## LysM and putative peptidoglycan-binding domain-containing protein 4 (LYSMD4) in Homo sapiens

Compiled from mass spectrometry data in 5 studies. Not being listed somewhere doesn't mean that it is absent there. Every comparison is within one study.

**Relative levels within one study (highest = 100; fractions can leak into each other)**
- KARPAS-45 cells 100, TALL-104 cells 84, MHH-CALL-2 cells 82, A3 cells 81, down to MN-60 cells 28

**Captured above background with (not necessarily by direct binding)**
- streptavidin pull-downs of biotinylated proteins from human Flp-In T-REx 293 cells expressing TurboID fusions; TurboID-TMEM192 vs cytosolic TurboID-NES, both after starvation and replenishment: quantified only in TMEM192 replenished (n=3)
- streptavidin pull-downs from ER membrane fractions of human HEK293T cells treated with oleic acid; TurboID-TMEM120A vs TurboID-NES: 10x (n=3)

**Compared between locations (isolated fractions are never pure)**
- human HEK293T cells expressing cleavable epitope-tagged SEC61b; microsomes vs cell lysate: 2.8x higher (n=3)

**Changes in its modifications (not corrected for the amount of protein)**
- S138 phosphorylation (Q5XG99): human cardiac myocytes (HCM) in culture; 10% serum (10 min) vs untreated: 34x higher (n=4)